== MED7 Mediator of RNA polymerase II transcription subunit 7 in Drosophila melanogaster ==

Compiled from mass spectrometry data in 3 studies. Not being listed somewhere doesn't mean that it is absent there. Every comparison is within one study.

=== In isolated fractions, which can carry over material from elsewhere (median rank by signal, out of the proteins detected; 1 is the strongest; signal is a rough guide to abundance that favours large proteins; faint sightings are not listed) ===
embryo, nuclear matrix | no. 380 of 1300 (1 study)
embryo, nucleus | no. 670 of 3600 (1 study)

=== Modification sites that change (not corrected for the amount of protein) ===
K188 SUMOylation (diGly remnant on lysine) (Q9GYV9): 6xHis-SUMO-TR pull-down vs wild-type control pull-down [ovaries of adult Drosophila melanogaster, Ni-affinity purified and K-GG enriched]: quantified only in His-SUMO (n=3)